# GLYMA_05G114900, Elongation factor 1-alpha in Glycine max [A0A0R0JTV5]

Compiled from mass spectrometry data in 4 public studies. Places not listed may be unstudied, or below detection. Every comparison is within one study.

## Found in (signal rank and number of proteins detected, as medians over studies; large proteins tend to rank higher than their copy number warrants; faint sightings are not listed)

- leaf (Glycine max with Tetranychus urticae) — #100 of 840 (1 study)
- radicle — #460 of 3100 (1 study)
- leaf — #650 of 1300 (2 studies, 84 to 1200)
- root — #1500 of 5500 (1 study)